== Bos taurus SEC61G, Protein transport protein Sec61 subunit gamma ==

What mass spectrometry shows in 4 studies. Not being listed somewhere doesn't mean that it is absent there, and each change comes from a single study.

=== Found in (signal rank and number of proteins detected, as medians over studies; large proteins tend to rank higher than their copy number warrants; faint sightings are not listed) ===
  granulosa cells  #910 of 4100 (1 study)
  endometrial epithelial cells  #880 of 1700 (1 study)
  anterior pituitary  #2300 of 3800 (1 study)
  kidney  #3600 of 5200 (1 study)